Lysosomes immunopurified from VPS35 D620N knock-in mouse embryonic fibroblasts compared with a mock pull-down (1 to 442 of 884)

Immortalized embryonic fibroblasts from mice homozygous for the Parkinson's disease mutation D620N in VPS35 were engineered to express the HA-tagged lysosomal membrane protein TMEM192 (LysoTag). VPS35 is a core subunit of retromer, which returns cargo from endosomes to the Golgi and plasma membrane; the D620N change impairs this and raises LRRK2 kinase activity. Lysosomes were captured with anti-HA beads, and a pull-down from cells without the tag serves as the control.

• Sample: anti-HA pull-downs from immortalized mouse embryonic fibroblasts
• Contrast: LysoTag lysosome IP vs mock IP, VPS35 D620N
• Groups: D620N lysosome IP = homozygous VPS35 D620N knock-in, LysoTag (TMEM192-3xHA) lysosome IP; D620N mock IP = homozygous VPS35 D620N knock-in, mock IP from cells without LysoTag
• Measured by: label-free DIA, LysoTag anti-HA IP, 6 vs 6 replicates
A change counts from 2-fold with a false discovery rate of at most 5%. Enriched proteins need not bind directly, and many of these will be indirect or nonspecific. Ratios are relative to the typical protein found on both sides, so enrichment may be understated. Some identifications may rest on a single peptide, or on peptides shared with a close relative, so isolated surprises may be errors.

Of 7909 proteins compared, 884 were enriched.

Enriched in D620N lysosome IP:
Ragulator complex protein LAMTOR5 (Lamtor5): 200×; Cathepsin F (Ctsf): 96×; Ragulator complex protein LAMTOR3 (Lamtor3): 88×; Sodium-coupled neutral amino acid transporter 7 (Slc38a7): 84×; Alpha-L-iduronidase (Idua): 80×; Sugar phosphate exchanger 3 (Slc37a3): 77×; Solute carrier family 49 member 4 (Slc49a4): 77×; Ribonuclease T2-A (Rnaset2a/Rnaset2b): 77×.
Plasma alpha-L-fucosidase (Fuca2): 74×; Beta-mannosidase (Manba): 69×; Mammalian ependymin-related protein 1 (Epdr1): 67×; Gamma-glutamyl hydrolase (Ggh): 67×; Sialate O-acetylesterase (Siae): 67×; Protein spinster homolog 1 (Spns1): 67×; Lysosomal acid phosphatase (Acp2): 66×; Beta-galactosidase (Glb1): 63×.
Beta-hexosaminidase subunit beta (Hexb): 62×; Ferritin light chain 1 (Ftl1): 62×; Ganglioside GM2 activator (Gm2a): 62×; Lysosomal Pro-X carboxypeptidase (Prcp): 62×; Epididymis-specific alpha-mannosidase (Man2b2): 62×; Equilibrative nucleoside transporter 3 (Slc29a3): 61×; Alpha-galactosidase A (Gla): 59×; Beta-hexosaminidase subunit alpha (Hexa): 59×.
Arylsulfatase K (Arsk): 59×; Protein CREG1 (Creg1): 58×; Major facilitator superfamily domain-containing protein 8 (Mfsd8): 58×; Galactocerebrosidase (Galc): 58×; Beta-galactosidase-1-like protein (Glb1l): 58×; Tissue alpha-L-fucosidase (Fuca1): 57×; Arylsulfatase B (Arsb): 57×; Deoxyribonuclease-2-alpha (Dnase2): 56×.
Lysosome membrane protein 2 (Scarb2): 56×; Beta-glucuronidase (Gusb): 56×; Lysosomal protective protein (Ctsa): 56×; Alpha-N-acetylgalactosaminidase (Naga): 56×; N-acetylglucosamine-6-sulfatase (Gns): 54×; Retinoid-inducible serine carboxypeptidase (Scpep1): 53×; NPC intracellular cholesterol transporter 1 (Npc1): 52×; Lysosomal alpha-glucosidase (Gaa): 51×.
Endosomal/lysosomal proton channel TMEM175 (Tmem175): 50×; Sialin (Slc17a5): 50×; Lysosomal acid glucosylceramidase (Gba1): 50×; STARD3 N-terminal-like protein (Stard3nl): 50×; EGF-like repeat and discoidin I-like domain-containing protein 3 (Edil3): 49×; Lysosomal phospholipase A and acyltransferase (Pla2g15): 49×; Ragulator complex protein LAMTOR1 (Lamtor1): 48×; Cathepsin K (Ctsk): 48×.
Sialidase-1 (Neu1): 46×; Ectonucleotide pyrophosphatase/phosphodiesterase family member 5 (Enpp5): 46×; Putative phospholipase B-like 2 (Plbd2): 46×; BLOC-1-related complex subunit 6 (Borcs6): 46×; Ragulator complex protein LAMTOR2 (Lamtor2): 45×; Arylsulfatase A (Arsa): 45×; Transmembrane 7 superfamily member 3 (Tm7sf3): 44×; Bis(monoacylglycero)phosphate synthase CLN5 (Cln5): 44×.
Lysosomal acid lipase/cholesteryl ester hydrolase (Lipa): 44×; Type 1 phosphatidylinositol 4,5-bisphosphate 4-phosphatase (Pip4p1): 43×; Tripeptidyl-peptidase 1 (Tpp1): 43×; Cathepsin B (Ctsb): 43×; Di-N-acetylchitobiase (Ctbs): 43×; 5'-3' exonuclease PLD3 (Pld3): 43×; Lysosomal alpha-mannosidase (Man2b1): 43×; Legumain (Lgmn): 42×.
ADP-ribosylation factor-like protein 8A (Arl8a/Arl8b): 42×; NPC intracellular cholesterol transporter 2 (Npc2): 41×; WD repeat-containing protein 91 (Wdr91): 41×; Cathepsin Z (Ctsz): 40×; Solute carrier family 35 member F6 (Slc35f6): 40×; Battenin (Cln3): 40×; Transmembrane channel-like protein 5 (Tmc5): 39×; Macrosialin (Cd68): 39×.
Sodium-independent sulfate anion transporter (Slc26a11): 39×; Dipeptidyl peptidase 2 (Dpp7): 38×; E3 ubiquitin-protein ligase RNF13 (Rnf13): 38×; Pro-cathepsin H (Ctsh): 38×; Cathepsin D (Ctsd): 38×; Palmitoyl-protein thioesterase 1 (Ppt1): 37×; Carboxypeptidase Q (Cpq): 36×; Sphingomyelin phosphodiesterase (Smpd1): 36×.
Lysosome-associated membrane glycoprotein 2 (Lamp2): 35×; Solute carrier family 15 member 4 (Slc15a4): 35×; N(4)-(beta-N-acetylglucosaminyl)-L-asparaginase (Aga): 34×; Acid ceramidase (Asah1): 34×; H(+)/Cl(-) exchange transporter 7 (Clcn7): 34×; Ras-related GTP-binding protein A (Rraga): 34×; Type 2 phosphatidylinositol 4,5-bisphosphate 4-phosphatase (Pip4p2): 34×; Transmembrane glycoprotein NMB (Gpnmb): 33×.
Oxysterol-binding protein-related protein 1 (Osbpl1a): 33×; N-acylethanolamine-hydrolyzing acid amidase (Naaa): 32×; Osteopetrosis-associated transmembrane protein 1 (Ostm1): 32×; P2X purinoceptor 4 (P2rx4): 32×; ADP-ribosylation factor-like protein 8B (Arl8b): 31×; Gamma-interferon-inducible lysosomal thiol reductase (Ifi30): 31×; Regulator of MON1-CCZ1 complex (Rmc1): 31×; MFS-type transporter SLC18B1 (Slc18b1): 29×.
V-type proton ATPase subunit G 1 (Atp6v1g1): 29×; Lysosomal dipeptide transporter MFSD1 (Mfsd1): 29×; N-acetylgalactosamine-6-sulfatase (Galns): 29×; Membrane protein BRI3 (Bri3): 29×; V-type proton ATPase subunit H (Atp6v1h): 28×; Glycosylated lysosomal membrane protein (Glmp): 28×; Lysosomal thioesterase PPT2 (Ppt2): 28×; Procathepsin L (Ctsl): 28×.
Hepatocyte growth factor activator serine protease (Hgfac): 27×; V-type proton ATPase catalytic subunit A (Atp6v1a): 27×; Transmembrane protein 192 (Tmem192): 27×; Transmembrane protein 106B (Tmem106b): 27×; Iduronate 2-sulfatase (Ids): 27×; Gamma-aminobutyric acid receptor-associated protein (Gabarap): 26×; Lysosome-associated membrane glycoprotein 1 (Lamp1): 26×; Lactadherin (Mfge8): 26×.
Protein tweety homolog 3 (Ttyh3): 26×; Tetraspanin-3 (Tspan3): 26×; BLOC-1-related complex subunit 5 (Borcs5): 26×; Phospholipid-transporting ATPase ABCA3 (Abca3): 25×; Glia-derived nexin (Serpine2): 25×; FYVE and coiled-coil domain-containing protein 1 (Fyco1): 25×; V-type proton ATPase subunit B, brain isoform (Atp6v1b2): 25×; V-type proton ATPase subunit E 1 (Atp6v1e1): 25×.
Zinc transporter ZIP1 (Slc39a1): 25×; Pleckstrin homology domain-containing family M member 2 (Plekhm2): 24×; NHL repeat-containing protein 3 (Nhlrc3): 24×; V-type proton ATPase subunit D (Atp6v1d): 24×; Metal cation symporter ZIP8 (Slc39a8): 24×; All-trans retinoic acid-induced differentiation factor (Atraid): 23×; V-type proton ATPase subunit C 1 (Atp6v1c1): 23×; Two pore channel protein 2 (Tpcn2): 22×.
Protein-glucosylgalactosylhydroxylysine glucosidase (Pgghg): 21×; Heparan-alpha-glucosaminide N-acetyltransferase (Hgsnat): 21×; Neutral ceramidase (Asah2): 21×; Ras-related GTP-binding protein C (Rragc): 20×; Ferric-chelate reductase 1 (FRRS1): 20×; Ganglioside-induced differentiation-associated protein 2 (Gdap2): 20×; Protein tweety homolog 2 (Ttyh2): 20×; Transmembrane protein 179B (Tmem179b): 19×.
Syntaxin-8 (Stx8): 19×; Secreted phosphoprotein 24 (Spp2): 19×; ATP-binding cassette sub-family B member 6 (Abcb6): 19×; Syntenin-1 (Sdcbp): 19×; Regulatory-associated protein of mTOR (Rptor): 18×; Gamma-aminobutyric acid receptor-associated protein-like 2 (Gabarapl2): 17×; Tetraspanin-7 (Tspan7): 17×; Cell migration-inducing and hyaluronan-binding protein (Cemip): 17×.
Vacuolar fusion protein MON1 homolog B (Mon1b): 17×; V-type proton ATPase 16 kDa proteolipid subunit c (Atp6v0c): 16×; DNA mismatch repair protein Msh3 (Msh3): 16×; Galectin-3-binding protein (Lgals3bp): 16×; Homer protein homolog 1 (Homer1): 16×; WD repeat-containing protein 81 (Wdr81): 16×; Pleckstrin homology domain-containing family B member 2 (Plekhb2): 16×; Vacuolar fusion protein CCZ1 homolog (Ccz1): 16×.
Signal peptide peptidase-like 2A (Sppl2a): 16×; Vam6/Vps39-like protein (Vps39): 16×; Copper homeostasis protein cutC homolog (Cutc): 16×; Sorting nexin-16 (Snx16): 15×; StAR-related lipid transfer protein 3 (Stard3): 15×; Transmembrane protein 106A (Tmem106a): 15×; Ras-related GTP-binding protein B (Rragb/Rraga): 15×; V-type proton ATPase subunit d 1 (Atp6v0d1): 15×.
Microtubule-associated protein 1 light chain 3 alpha (Map1lc3a/Map1lc3b): 15×; Presenilin-2 (Psen2): 15×; Solute carrier family 12 member 9 (Slc12a9): 15×; Target of rapamycin complex subunit LST8 (Mlst8): 15×; Pleckstrin homology domain-containing family M member 1 (Plekhm1): 15×; Proline-rich AKT1 substrate 1 (Akt1s1): 14×; Serine/threonine-protein kinase 11-interacting protein (Stk11ip): 14×; Pituitary tumor-transforming gene 1 protein-interacting protein (Pttg1ip): 14×.
Tetraspanin-6 (Tspan6): 14×; Vesicle transport through interaction with t-SNAREs homolog 1B (Vti1b): 14×; GATOR1 complex protein DEPDC5 (Depdc5): 14×; Next to BRCA1 gene 1 protein (Nbr1): 13×; Pantetheinase (Vnn1): 13×; SID1 transmembrane family member 2 (Sidt2): 13×; Transmembrane protein 59 (Tmem59): 13×; Gamma-aminobutyric acid receptor-associated protein-like 1 (Gabarapl1/Gabarap): 13×.
CD63 antigen (Cd63): 13×; High affinity copper uptake protein 1 (Slc31a1): 13×; Stomatin (Stom): 13×; Proteinase-activated receptor 1 (F2r): 13×; Phosphatidylinositol 4-kinase type 2-alpha (Pi4k2a): 12×; Ectonucleotide pyrophosphatase/phosphodiesterase family member 7 (Enpp7/Enpp4): 12×; Protein TMEPAI (Pmepa1): 12×; Regucalcin (Rgn): 12×.
AP-5 complex subunit zeta-1 (Ap5z1): 12×; NEDD4 family-interacting protein 1 (Ndfip1): 11×; Ubiquitin carboxyl-terminal hydrolase MINDY-3 (Mindy3): 11×; E3 ubiquitin-protein ligase RNF167 (Rnf167): 11×; Homer protein homolog 3 (Homer3): 11×; Folliculin (Flcn): 11×; Dolichyldiphosphatase 1 (Dolpp1): 11×; Nischarin (Nisch): 11×.
Vacuolar protein sorting-associated protein 41 homolog (Vps41): 11×; Superoxide dismutase [Cu-Zn] (Sod1): 11×; Coagulation factor XIII A chain (F13a1): 11×; Ribosomal protein S6 kinase delta-1 (Rps6kc1): 11×; Progranulin (Grn): 11×; Maspardin (Spg21): 11×; Sushi domain-containing protein 6 (Susd6): 10×; Gap junction beta-2 protein (Gjb2): 10×.
WD repeat domain phosphoinositide-interacting protein 3 (Wdr45b): 10×; Serine/threonine-protein kinase mTOR (Mtor): 9.9×; Tetraspanin-5 (Tspan5): 9.9×; Vascular endothelial growth factor receptor 2 (Kdr): 9.8×; Tumor necrosis factor receptor superfamily member 3 (Ltbr): 9.7×; Natural resistance-associated macrophage protein 2 (Slc11a2): 9.7×; 5-hydroxytryptamine receptor 1B (Htr1b): 9.7×; NEDD4 family-interacting protein 2 (Ndfip2): 9.6×.
Dual serine/threonine and tyrosine protein kinase (Dstyk): 9.6×; Flotillin-1 (Flot1): 9.4×; Insulin-like growth factor-binding protein 7 (Igfbp7): 9.1×; E3 ubiquitin-protein ligase RNF149 (Rnf149): 9×; Differentially expressed in FDCP 8 (Def8): 9×; Transmembrane protein 106C (Tmem106c): 9×; 40-kDa huntingtin-associated protein (F8a1): 9×; Vacuolar protein sorting-associated protein 16 homolog (Vps16): 8.9×.
Tumor necrosis factor ligand superfamily member 12 (Tnfsf12): 8.8×; Vacuolar protein sorting-associated protein 18 homolog (Vps18): 8.8×; Bis(5'-adenosyl)-triphosphatase enpp4 (Enpp4): 8.8×; E3 ubiquitin-protein ligase RNF128 (Rnf128): 8.8×; Lysosomal-associated transmembrane protein 4A (Laptm4a): 8.8×; Angiopoietin-related protein 1 (Angptl1/Angptl2): 8.7×; Vacuolar protein sorting-associated protein 11 homolog (Vps11): 8.7×; V-type proton ATPase 116 kDa subunit a 1 (Atp6v0a1): 8.6×.
Alpha/beta hydrolase domain-containing protein 17B (Abhd17b): 8.5×; Low-density lipoprotein receptor-related protein 10 (Lrp10): 8.5×; Kelch-like protein 9 (Klhl9/Klhl13): 8.4×; Vesicle-associated membrane protein 4 (Vamp4): 8.3×; Toll-interacting protein (Tollip): 8.1×; Transmembrane protein 176A (Tmem176a): 8.1×; DnaJ homolog subfamily C member 5 (Dnajc5): 8.1×; Vesicle-associated membrane protein 8 (Vamp8): 8.1×.
Peptidase inhibitor 15 (Pi15): 8×; Platelet-derived growth factor subunit B (Pdgfb): 8×; Syntaxin-binding protein 5 (Stxbp5): 7.9×; Sialidase-3 (Neu3): 7.9×; Scavenger receptor class B member 1 (Scarb1): 7.8×; Lysosomal cobalamin transport escort protein LMBD1 (Lmbrd1): 7.8×; Vacuolar protein sorting-associated protein 33A (Vps33a): 7.8×; Two pore calcium channel protein 1 (Tpcn1): 7.8×.
Lysosomal cobalamin transporter ABCD4 (Abcd4): 7.8×; Attractin (Atrn): 7.8×; Cyclic GMP-AMP phosphodiesterase SMPDL3A (Smpdl3a): 7.7×; Tax1-binding protein 1 homolog (Tax1bp1): 7.6×; Stomatin-like protein 3 (Stoml3): 7.5×; Microtubule-associated protein 1 light chain 3 beta (Map1lc3b): 7.4×; H(+)/Cl(-) exchange transporter 6 (Clcn6): 7.3×; Flotillin-2 (Flot2): 7.2×.
Sorting nexin-11 (Snx11): 7×; GATOR2 complex protein MIOS (Mios): 6.9×; Leucine-rich repeats and immunoglobulin-like domains protein 1 (Lrig1): 6.9×; Beclin-1 (Becn1): 6.9×; NEDD4-like E3 ubiquitin-protein ligase WWP1 (Wwp1): 6.8×; Cytochrome c oxidase subunit 6A1, mitochondrial (Cox6a1): 6.8×; Carboxypeptidase B2 (Cpb2): 6.8×; Transmembrane protein 176B (Tmem176b): 6.8×.
Vesicle-associated membrane protein 7 (Vamp7): 6.7×; Hippocampus abundant transcript-like protein 1 (Mfsd14b): 6.7×; Ras-related protein Rab-9A (Rab9a): 6.5×; Ras-related protein Rab-39B (Rab39b): 6.5×; Serine incorporator 1 (Serinc1): 6.5×; Signal peptide peptidase-like 2B (Sppl2b): 6.4×; Run domain Beclin-1-interacting and cysteine-rich domain-containing protein (Rubcn): 6.3×; Mineralization regulator ANKH (Ankh): 6.3×.
CCN family member 4 (Ccn4): 6.3×; Beta-secretase 1 (Bace1): 6.2×; CCN family member 1 (Ccn1): 6.2×; Fibromodulin (Fmod): 6.2×; CD82 antigen (Cd82): 6.2×; Transmembrane protein 47 (Tmem47): 6.2×; mRNA (2'-O-methyladenosine-N(6)-)-methyltransferase (Pcif1): 6.2×; Growth factor receptor-bound protein 10 (Grb10): 6.1×.
N-acetylglucosamine-1-phosphodiester alpha-N-acetylglucosaminidase (Nagpa): 6.1×; Protein YIPF1 (Yipf1): 6.1×; Transmembrane protein 45A (Tmem45a): 6×; Toll-like receptor 3 (Tlr3): 6×; Target of Myb1 membrane trafficking protein (Tom1): 5.9×; NEDD4-like E3 ubiquitin-protein ligase WWP2 (Wwp2): 5.8×; Type-1 angiotensin II receptor-associated protein (Agtrap): 5.8×; Gamma-soluble NSF attachment protein (Napg): 5.8×.
UV radiation resistance-associated protein (Uvrag): 5.8×; Phosphatidylinositol 3-kinase catalytic subunit type 3 (Pik3c3): 5.7×; E3 ubiquitin-protein ligase NEDD4 (Nedd4): 5.7×; Phospholipid-transporting ATPase IH (Atp11a): 5.7×; TOM1-like protein 2 (Tom1l2): 5.7×; Kinesin-like protein KIF16B (Kif16b): 5.7×; GATOR2 complex protein WDR59 (Wdr59): 5.7×; Ceramide glucosyltransferase (Ugcg): 5.6×.
Proton-coupled folate transporter (Slc46a1): 5.5×; Low-density lipoprotein receptor-related protein 12 (Lrp12): 5.5×; Syntaxin-7 (Stx7): 5.4×; GATOR2 complex protein WDR24 (Wdr24): 5.3×; Polyphosphoinositide phosphatase (Fig4): 5.3×; GMP reductase 2 (Gmpr2): 5.3×; Ras-related protein Rab-7a (Rab7a): 5.3×; Checkpoint protein HUS1 (Hus1): 5.2×.
COMM domain-containing protein 3 (Commd3): 5.2×; Prolactin-7C1 (Prl7c1): 5.2×; Vacuolar protein sorting-associated protein 4A (Vps4a): 5.2×; C-Maf-inducing protein (Cmip): 5.1×; Glycerophosphodiester phosphodiesterase domain-containing protein 5 (Gdpd5): 5.1×; Complement C1q tumor necrosis factor-related protein 5 (C1qtnf5): 5.1×; Metallothionein-2 (Mt2): 5×; Heat shock protein beta-1 (Hspb1): 5×.
CCN family member 2 (Ccn2): 5×; Ubiquitin-like protein 3 (Ubl3): 5×; Phospholipid scramblase 3 (Plscr3): 4.9×; Protein NDNF (Ndnf): 4.9×; Netrin-4 (Ntn4): 4.9×; Integral membrane protein 2C (Itm2c): 4.9×; Protein sprouty homolog 2 (Spry2): 4.8×; Platelet-derived growth factor receptor alpha (Pdgfra): 4.8×.
Fructose-bisphosphate aldolase C (Aldoc/Aldoa/Aldob): 4.8×; Rho-related GTP-binding protein RhoQ (Rhoq): 4.8×; Xaa-Pro dipeptidase (Pepd): 4.8×; Alpha-soluble NSF attachment protein (Napa): 4.7×; Protein FAM219A (Fam219a): 4.7×; Sequestosome-1 (Sqstm1): 4.6×; Activin receptor type-2A (Acvr2a): 4.6×; Phosphoinositide 3-kinase regulatory subunit 4 (Pik3r4): 4.6×.
Amyloid beta precursor like protein 2 (Aplp2): 4.6×; Rho-related GTP-binding protein RhoJ (Rhoj): 4.6×; Peptidyl-glycine alpha-amidating monooxygenase (Pam): 4.6×; ADP-ribosylation factor 3 (Arf3/Arf4/Arf1/…): 4.6×; Oxysterol-binding protein-related protein 9 (Osbpl9): 4.6×; Follistatin (Fst): 4.5×; Tumor necrosis factor receptor superfamily member 12A (Tnfrsf12a): 4.5×; Receptor-type tyrosine-protein phosphatase F (Ptprf/Ptprd): 4.5×.
Lipopolysaccharide-induced tumor necrosis factor-alpha factor homolog (Litaf): 4.5×; Ras and Rab interactor 3 (Rin3): 4.5×; Proton-transporting V-type ATPase complex assembly regulator TMEM9 (Tmem9): 4.5×; Oxysterol-binding protein-related protein 10 (Osbpl10): 4.5×; Transmembrane 4 L6 family member 1 (Tm4sf1): 4.5×; Mechanosensitive cation channel TMEM63A (Tmem63a): 4.5×; Phosphatidylinositol 3-kinase regulatory subunit alpha (Pik3r1): 4.4×; E3 ubiquitin-protein ligase Praja-2 (Pja2): 4.4×.
BTB/POZ domain-containing protein KCTD3 (Kctd3): 4.4×; Glutamine amidotransferase-like class 1 domain-containing protein 1 (Gatd1): 4.4×; Charged multivesicular body protein 1B1 (Chmp1b1/Chmp1b2): 4.4×; Gamma-secretase subunit APH-1B (Aph1b): 4.4×; Tubulin-specific chaperone A (Tbca): 4.4×; CD59A glycoprotein (Cd59a): 4.3×; Aspartate aminotransferase, cytoplasmic (Got1): 4.3×; Diacylglycerol lipase-beta (Daglb): 4.3×.
Palmitoyltransferase ZDHHC14 (Zdhhc14): 4.3×; Elastin (Eln): 4.3×; Prolyl endopeptidase (Prep): 4.3×; Gap junction gamma-1 protein (Gjc1): 4.3×; Cochlin (Coch): 4.3×; Major vault protein (Mvp): 4.3×; Mitogen-activated protein kinase-binding protein 1 (Mapkbp1): 4.2×; 1-phosphatidylinositol 4,5-bisphosphate phosphodiesterase beta-1 (Plcb1): 4.1×.
Baculoviral IAP repeat-containing protein 2 (Birc2): 4.1×; Ras-related protein Rap-2a (Rap2a): 4.1×; Adhesion G-protein coupled receptor G2 (Adgrg2): 4.1×.

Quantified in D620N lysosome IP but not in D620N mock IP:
Ragulator complex protein LAMTOR4 (Lamtor4): 6/6 replicates; DNA damage-regulated autophagy modulator protein 2 (Dram2): 6/6 replicates; Protein SLC31A2 (Slc31a2): 6/6 replicates; Lysosomal membrane ascorbate-dependent ferrireductase CYB561A3 (Cyb561a3): 6/6 replicates; Integral membrane protein GPR137B (Gpr137b): 6/6 replicates; Solute carrier family 2, facilitated glucose transporter member 8 (Slc2a8): 6/6 replicates; Dipeptidyl peptidase 1 (Ctsc): 6/6 replicates; Neutral amino acid transporter 9 (Slc38a9): 6/6 replicates; Major facilitator superfamily domain-containing protein 12 (Mfsd12): 6/6 replicates; Transmembrane protein 184C (Tmem184c): 6/6 replicates; Cathepsin O (Ctso): 6/6 replicates; Arylsulfatase G (Arsg): 6/6 replicates; SNARE-associated protein Snapin (Snapin): 6/6 replicates; Spermatogenesis-associated protein 7 homolog (Spata7): 6/6 replicates; Neuronal membrane glycoprotein M6-b (Gpm6b): 6/6 replicates; Proton-coupled amino acid transporter 1 (Slc36a1): 6/6 replicates; Endothelin receptor type B (Ednrb): 6/6 replicates; Polyamine-transporting ATPase 13A2 (Atp13a2): 6/6 replicates; Prolyl endopeptidase FAP (Fap): 6/6 replicates; KICSTOR complex protein ITFG2 (Itfg2): 6/6 replicates.
RING finger protein 24 (Rnf24): 6/6 replicates; Collagen alpha-2(VIII) chain (Col8a2): 6/6 replicates; WD repeat-containing protein 41 (Wdr41): 6/6 replicates; DENN domain-containing protein 11 (Dennd11): 6/6 replicates; Nuclear transport factor 2 (Nutf2): 6/6 replicates; E3 ubiquitin-protein ligase TRIM9 (Trim9): 5/6 replicates; KICSTOR subunit 2 (Kics2): 6/6 replicates; Arrestin domain-containing protein 3 (Arrdc3): 5/6 replicates; Heparanase (Hpse): 6/6 replicates; Calcium-binding and coiled-coil domain-containing protein 1 (Calcoco1): 6/6 replicates; A disintegrin and metalloproteinase with thrombospondin motifs 4 (Adamts4): 6/6 replicates; Transmembrane protein 144 (Tmem144): 6/6 replicates; Integral membrane protein GPR137 (Gpr137): 5/6 replicates; Solute carrier family 2, facilitated glucose transporter member 6 (Slc2a6): 6/6 replicates; AP-5 complex subunit beta-1 (Ap5b1): 6/6 replicates; GATOR1 complex protein NPRL2 (Nprl2): 6/6 replicates; KICSTOR complex protein kaptin (Kptn): 6/6 replicates; Hyaluronidase-1 (Hyal1): 6/6 replicates; Guanine nucleotide exchange protein SMCR8 (Smcr8): 6/6 replicates; Gap junction alpha-6 protein (Gja6): 6/6 replicates.
BLOC-1-related complex subunit 7 (Borcs7): 6/6 replicates; DNA damage-regulated autophagy modulator protein 1 (Dram1): 6/6 replicates; Lysosomal-associated transmembrane protein 4B (Laptm4b): 6/6 replicates; Transmembrane protein 268 (Tmem268): 6/6 replicates; Glucose-6-phosphate exchanger SLC37A2 (Slc37a2): 6/6 replicates; Antigen-presenting glycoprotein CD1d1 (Cd1d1): 6/6 replicates; Transcription factor SOX-9 (Sox9): 6/6 replicates; Homer protein homolog 2 (Homer2): 6/6 replicates; KxDL motif-containing protein 1 (Kxd1): 6/6 replicates; Cysteine protease ATG4C (Atg4c): 6/6 replicates; Glutamyl aminopeptidase (Enpep): 6/6 replicates; Leukemia inhibitory factor (Lif): 6/6 replicates; Proton myo-inositol cotransporter (Slc2a13): 5/6 replicates; Plakophilin-3 (Pkp3): 5/6 replicates; Serine/threonine-protein phosphatase 2A activator (Ptpa): 6/6 replicates; Protein RUFY3 (Rufy3): 6/6 replicates; Gap junction beta-4 protein (Gjb4): 6/6 replicates; Glucosamine-6-phosphate deaminase 1 (Gnpda1): 6/6 replicates; Wee1-like protein kinase (Wee1): 5/6 replicates; Protein unc-93 homolog B1 (Unc93b1): 5/6 replicates.
6-phosphogluconolactonase (Pgls): 6/6 replicates; UDP-N-acetylhexosamine pyrophosphorylase (Uap1): 6/6 replicates; Vascular endothelial growth factor A, long form (Vegfa): 6/6 replicates; GMP reductase 1 (Gmpr): 6/6 replicates; E3 ubiquitin-protein ligase LRSAM1 (Lrsam1): 6/6 replicates; Alpha/beta hydrolase domain-containing protein 17C (Abhd17c): 5/6 replicates; Autophagy-related protein 16-1 (Atg16l1): 6/6 replicates; ATP synthase F(0) complex subunit a (Mtatp6): 6/6 replicates; Heat shock protein beta-6 (Hspb6): 6/6 replicates; E3 ubiquitin-protein ligase MARCHF9 (Marchf9): 6/6 replicates; Transforming growth factor-beta receptor-associated protein 1 (Tgfbrap1): 6/6 replicates; Sestrin-1 (Sesn1/Sesn3): 5/6 replicates; Ubiquitin-fold modifier-conjugating enzyme 1 (Ufc1): 6/6 replicates; COMM domain-containing protein 9 (Commd9): 5/6 replicates; Neural proliferation differentiation and control protein 1 (Npdc1): 6/6 replicates; A disintegrin and metalloproteinase with thrombospondin motifs 12 (Adamts12): 6/6 replicates; A disintegrin and metalloproteinase with thrombospondin motifs 2 (Adamts2): 6/6 replicates; TRAF-type zinc finger domain-containing protein 1 (Trafd1): 5/6 replicates; E3 ISG15--protein ligase Herc6 (Herc6): 5/6 replicates; Bone morphogenetic protein 4 (Bmp4): 6/6 replicates.
Tetraspanin-13 (Tspan13): 6/6 replicates; MOB kinase activator 3C (Mob3c): 5/6 replicates; AN1-type zinc finger protein 5 (Zfand5): 5/6 replicates; Serine/threonine-protein kinase ULK3 (Ulk3): 6/6 replicates; Apoptotic protease-activating factor 1 (Apaf1): 5/6 replicates; UNC93-like protein MFSD11 (Mfsd11): 6/6 replicates; Homeobox protein SIX1 (Six1): 5/6 replicates.

Ragulator subunits, acid hydrolases (hexosaminidases, beta-galactosidase, galactocerebrosidase, cathepsins F, C and O) and lysosomal transporters such as SLC38A9, SLC29A3 and SPNS1 top the enriched set. The amino-acid sensor SLC38A9 binds Ragulator and the Rag GTPases, which dock mTORC1 on the lysosome. The six replicates per group are technical repeats from a single immortalized cell line, not independent animals.